## PA14_43710 Putative methyl-accepting chemotaxis transducer in Pseudomonas aeruginosa

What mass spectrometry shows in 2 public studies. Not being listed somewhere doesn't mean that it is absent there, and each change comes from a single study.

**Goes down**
  nutrient-replete growth vs 48 h nitrogen starvation [Pseudomonas aeruginosa UCBPP-PA14 cells in MOPS minimal medium]: 1.7× (n=4)
  6 h vs 1 h of growth [Pseudomonas aeruginosa PA14 liquid cultures]: 2.1× (n=4)
  10 h vs 1 h of growth [Pseudomonas aeruginosa PA14 liquid cultures]: 2× (n=4)